ATP synthase subunit beta (TCDM_08090) in Trypanosoma cruzi [V5B8F9]

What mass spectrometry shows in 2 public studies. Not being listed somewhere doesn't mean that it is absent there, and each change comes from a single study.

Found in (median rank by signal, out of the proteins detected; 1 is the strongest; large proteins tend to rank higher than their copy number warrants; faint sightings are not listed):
• cultured cells (Trypanosoma cruzi with Rattus norvegicus)	rank 16 of 3100 (1 study)
• cultured cells	rank 33 of 3400 (2 studies, 29 to 37)

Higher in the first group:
• Trypanosoma cruzi Sylvio X10 metacyclic trypomastigotes purified from culture vs Trypanosoma cruzi Sylvio X10 epimastigotes from axenic culture; metacyclic trypomastigotes vs epimastigotes: 1.7x (n=4)
• Trypanosoma cruzi Sylvio X10 amastigotes purified from infected H9-C2 cardiomyocyte cultures vs Trypanosoma cruzi Sylvio X10 epimastigotes from axenic culture; amastigotes vs epimastigotes: 1.6x (n=4)